== Slc20a1 (Sodium-dependent phosphate transporter 1) in Rattus norvegicus ==

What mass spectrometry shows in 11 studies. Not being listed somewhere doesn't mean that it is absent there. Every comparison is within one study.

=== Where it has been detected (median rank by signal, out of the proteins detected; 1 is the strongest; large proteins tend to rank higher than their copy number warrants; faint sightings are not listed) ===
- spinal cord; #3000 of 6200 (3 studies, 2900 to 4900)
- hippocampus; #3900 of 8500 (2 studies, 3400 to 4400)
- NR8383 cells; #3600 of 6000 (1 study)
- cerebellar white matter; #3400 of 4900 (1 study)
- frontal cortex; #4400 of 6700 (1 study)

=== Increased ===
- angiotumoroid (tumor cells plus microvascular fragments) vs tumor cell spheroid — angiotumoroids of primary rat breast tumor cells co-cultured with adipose-derived microvascular fragments in low-attachment culture vs spheroids of primary rat breast tumor cells grown in low-attachment culture — 2.1x (n=4)
- angiotumoroid (tumor cells plus microvascular fragments) vs microvascular fragment spheroid — angiotumoroids of primary rat breast tumor cells co-cultured with adipose-derived microvascular fragments in low-attachment culture vs spheroids of rat adipose-derived microvascular fragments grown in low-attachment culture — quantified only in Angiotumoroid (n=4)
- iE-DAP with CDX vs iE-DAP alone — rat alveolar macrophage NR8383 cells — 1.6x (n=4)

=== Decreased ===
- 1 day of differentiation vs undifferentiated myoblasts — membrane-enriched fraction of rat L6 myoblast cell line differentiated into myotubes — 1.4x (n=3)
- 3 days of differentiation vs undifferentiated myoblasts — membrane-enriched fraction of rat L6 myoblast cell line differentiated into myotubes — 2x (n=3)
- 7-day myotubes vs undifferentiated myoblasts — membrane-enriched fraction of rat L6 myoblast cell line differentiated into myotubes — 2.3x (n=3)

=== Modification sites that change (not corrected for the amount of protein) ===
- S269 phosphorylation (Q9JJP0): hyperosmotic stress vs untreated — differentiated rat L6 myotubes — 5.2x lower (n=3)